SEPTIN11, Septin in Gallus gallus

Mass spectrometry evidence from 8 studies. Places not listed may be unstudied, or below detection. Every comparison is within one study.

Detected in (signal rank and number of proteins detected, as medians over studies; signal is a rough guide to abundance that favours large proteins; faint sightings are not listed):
  chondrogenic micromass culture	no. 240 of 5900 (1 study)
  brain	no. 620 of 6300 (1 study)
  DT40 cells	no. 560 of 4100 (1 study)
  embryonic fibroblasts	no. 470 of 2300 (1 study)
  liver	no. 1200 of 5300 (1 study)
  midbrain	no. 1400 of 5800 (1 study)
  bursa of Fabricius (Gallus gallus with Reticuloendotheliosis virus)	no. 2800 of 5600 (1 study)

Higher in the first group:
  day 15 vs day 1 of chondrogenic culture [chondrogenic micromass cultures from chicken embryonic limb bud chondroprogenitor cells]: 1.8× (n=3)
  day 6 vs day 1 of chondrogenic culture [chondrogenic micromass cultures from chicken embryonic limb bud chondroprogenitor cells]: 1.7× (n=3)

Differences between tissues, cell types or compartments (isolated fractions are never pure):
  migrasomes (collagen) vs cell body [Gallus gallus embryo cells]: 1.9× higher (n=3)